## Phospholipid changes in human T-47D breast cancer cells after seven days of palbociclib

Palbociclib is a CDK4/6 inhibitor that arrests ER-positive breast cancer cells in G1. T-47D cells received 200 nM palbociclib or DMSO vehicle for seven days, and phospholipids were profiled by shotgun lipidomics. Ether-linked phospholipids carrying polyunsaturated chains are prone to peroxidation and have been tied to ferroptosis sensitivity. In these models, the study found peroxidation to depend on a peroxisomal AGPAT3 pathway rather than the classical ACSL4 route.

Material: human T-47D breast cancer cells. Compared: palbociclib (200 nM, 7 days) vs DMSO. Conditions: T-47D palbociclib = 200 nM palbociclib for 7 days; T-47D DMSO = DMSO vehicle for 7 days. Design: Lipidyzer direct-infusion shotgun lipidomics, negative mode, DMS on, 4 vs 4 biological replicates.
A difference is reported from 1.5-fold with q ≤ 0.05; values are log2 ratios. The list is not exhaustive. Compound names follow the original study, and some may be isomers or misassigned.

Of 251 compounds compared, 99 were higher and 1 lower in “T-47D palbociclib” than in “T-47D DMSO”.

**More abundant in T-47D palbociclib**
• PE O-16:0_20:4: +1.3, 4/4 agree
• PE O-18:0_20:5: +1.3, 4/4 agree
• PE 15:0_20:4: +1.3, 4/4 agree
• PE O-16:0_20:3: +1.3, 4/4 agree
• PE P-18:0_20:3: +1.2, 4/4 agree
• PE O-18:0_22:4: +1.2, 4/4 agree
• PE P-16:0_20:3: +1.2, 4/4 agree
• PE O-16:0_22:5: +1.1, 4/4 agree
• PE 18:1_20:5: +1.1, 4/4 agree
• LPE 17:0: +1.1, 4/4 agree
• PE O-18:0_22:5: +1.1, 4/4 agree
• PE 15:0_16:1: +1.1, 4/4 agree
• PE O-18:0_20:4: +1.1, 4/4 agree
• PE O-18:0_20:3: +1.1, 4/4 agree
• PE P-18:1_20:3: +1.1, 4/4 agree
• PE 14:0_22:4: +1.1, 4/4 agree
• LPE 20:3: +1.1, 4/4 agree
• LPE 18:2: +1.1, 4/4 agree
• PC 15:0_16:1: +1.1, 4/4 agree
• PC 15:0_18:2: +1.1, 4/4 agree
• PE 15:0_18:1: +1.0, 4/4 agree
• PE 15:0_22:4: +1.0, 4/4 agree
• PE 17:0_18:2: +1.0, 4/4 agree
• PE O-18:0_18:2: +1.0, 4/4 agree
• PE 18:1_20:3: +1.0, 4/4 agree
• PE P-16:0_18:2: +1.0, 4/4 agree
• PE P-18:0_22:4: +1.0, 4/4 agree
• PE P-18:0_20:5: +1.0, 4/4 agree
• PE 15:0_22:5: +1.0, 4/4 agree
• PE P-18:1_18:2: +1.0, 4/4 agree
• PE 17:0_20:4: +1.0, 4/4 agree
• LPE 20:4: +1.0, 4/4 agree
• PE P-18:1_20:5: +0.9, 4/4 agree
• PC 15:0_20:4: +0.9, 4/4 agree
• PE 17:0_20:3: +0.9, 4/4 agree
• PE 18:1_20:4: +0.9, 4/4 agree
• PE P-16:0_20:5: +0.9, 4/4 agree
• PE 16:0_22:4: +0.9, 4/4 agree
• PE 18:2_14:1: +0.9, 4/4 agree
• PE 18:1_18:2: +0.9, 4/4 agree
• PC 15:0_20:3: +0.9, 4/4 agree
• PE O-16:0_18:2: +0.9, 4/4 agree
• PE 15:0_16:0: +0.9, 4/4 agree
• PE 17:0_22:5: +0.9, 4/4 agree
• PE P-18:0_20:4: +0.9, 4/4 agree
• PE 14:0_20:3: +0.9, 4/4 agree
• PE P-16:0_20:4: +0.9, 4/4 agree
• PE 18:2_20:4: +0.9, 4/4 agree
• PE 18:1_18:3: +0.9, 4/4 agree
• PE O-16:0_18:1: +0.8, 4/4 agree
• PE 18:2_20:3: +0.8, 4/4 agree
• PC 18:2_18:2: +0.8, 4/4 agree
• PE P-18:0_18:2: +0.8, 4/4 agree
• PE O-18:0_16:0: +0.8, 4/4 agree
• PE 18:2_18:2: +0.8, 4/4 agree
• PE 17:0_22:4: +0.8, 4/4 agree
• PE 16:0_20:3: +0.8, 4/4 agree
• PE 18:2_22:4: +0.8, 3/3 agree
• PC 17:0_18:2: +0.8, 4/4 agree
• PE P-18:1_20:4: +0.8, 4/4 agree
• PE 17:0_18:1: +0.8, 4/4 agree
• PE 18:1_22:4: +0.8, 4/4 agree
• PE 16:0_20:5: +0.8, 4/4 agree
• PE P-16:0_22:4: +0.8, 4/4 agree
• PC 18:2_16:1: +0.8, 4/4 agree
• PE 16:0_17:0: +0.8, 4/4 agree
• PE 16:0_22:5: +0.8, 4/4 agree
• PE 14:0_20:4: +0.8, 4/4 agree
• PE 18:2_22:5: +0.7, 4/4 agree
• PE O-16:0_16:0: +0.7, 4/4 agree
• PE 16:0_20:4: +0.7, 4/4 agree
• PC 12:0_18:1: +0.7, 4/4 agree
• PC 17:0_16:1: +0.7, 4/4 agree
• PC 12:0_18:0: +0.7, 4/4 agree
• PE 14:0_18:2: +0.7, 4/4 agree
• PE 17:0_20:2: +0.7, 4/4 agree
• PE 18:0_15:0: +0.7, 4/4 agree
• PE 18:0_20:5: +0.7, 4/4 agree
• PE 18:0_17:0: +0.7, 4/4 agree
• PE 17:0_16:1: +0.7, 4/4 agree
• PE P-18:0_18:1: +0.7, 4/4 agree
• PE P-14:0_18:1: +0.7, 4/4 agree
• PE 18:1_22:5: +0.7, 4/4 agree
• PC 12:0_16:0: +0.6, 4/4 agree
• LPE 18:1: +0.6, 4/4 agree
• PC 14:0_18:2: +0.6, 4/4 agree
• PC 17:0_18:1: +0.6, 4/4 agree
• LPE 18:0: +0.6, 4/4 agree
• PE 16:0_18:2: +0.6, 4/4 agree
• PE P-18:0_22:5: +0.6, 4/4 agree
• PE 16:0_18:3: +0.6, 4/4 agree
• PE 18:2_16:1: +0.6, 4/4 agree
• PC 15:0_18:1: +0.6, 4/4 agree
• PE O-16:0_18:0: +0.6, 4/4 agree
• PE O-18:0_18:1: +0.6, 4/4 agree
• PC 17:0_20:4: +0.6, 4/4 agree
• PC 16:0_20:3: +0.6, 4/4 agree
• PE 17:0_22:2: +0.6, 4/4 agree
• PE O-18:0_20:1: +0.6, 4/4 agree

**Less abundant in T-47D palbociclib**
• PC 16:0_22:2: -0.8, 4/4 agree

Almost every change is an increase, and ether-linked PE species (O- and P-) carrying 20:3, 20:4, 20:5, 22:4 or 22:5 chains lead the list. Several species with an odd-numbered 15:0 chain also rise, such as PE 15:0_20:4 and PE 15:0_18:1.